LOC100624590 RNA helicase, Sus scrofa

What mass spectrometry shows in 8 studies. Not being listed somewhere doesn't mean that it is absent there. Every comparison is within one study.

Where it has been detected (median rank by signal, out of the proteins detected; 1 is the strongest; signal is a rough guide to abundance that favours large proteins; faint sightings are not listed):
  proximal colon  no. 390 of 3500 (1 study)
  pancreas  no. 610 of 6000 (1 study)
  cecum  no. 510 of 3500 (1 study)
  distal colon  no. 580 of 3200 (1 study)
  stomach fundus  no. 520 of 2400 (1 study)
  duodenum  no. 640 of 3500 (1 study)
  jejunum  no. 770 of 3500 (1 study)
  jejunum (Sus scrofa domesticus with Porcine epidemic diarrhea virus)  no. 470 of 1300 (1 study)
  stomach pylorus  no. 840 of 3000 (1 study)
  jejunum  no. 610 of 1300 (1 study)
  heart  no. 650 of 1400 (1 study)
  heart  no. 880 of 2400 (1 study)
  skeletal muscle  no. 1000 of 3000 (1 study)
  caudate nucleus  no. 1400 of 5100 (1 study)
  glomerulus  no. 770 of 1400 (1 study)